## Calcineurin B homologous protein 1 (CHP1) in Gallus gallus

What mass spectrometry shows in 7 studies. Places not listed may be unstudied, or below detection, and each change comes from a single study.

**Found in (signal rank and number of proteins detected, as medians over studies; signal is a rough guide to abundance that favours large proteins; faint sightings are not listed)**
DT40 cells; rank 1400 of 6100 (1 study)
brain; rank 1600 of 6300 (1 study)
DF-1 cells (Gallus gallus with Infectious bursal disease virus); rank 1200 of 2900 (1 study)
DF-1 cells; rank 1500 of 2800 (1 study)
embryonic fibroblasts; rank 1500 of 2300 (1 study)
liver; rank 2900 of 5300 (1 study)
midbrain; rank 3100 of 5800 (1 study)

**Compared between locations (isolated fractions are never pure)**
Gallus gallus embryo cells | migrasomes (collagen) vs cell body | 1.5x higher (n=3)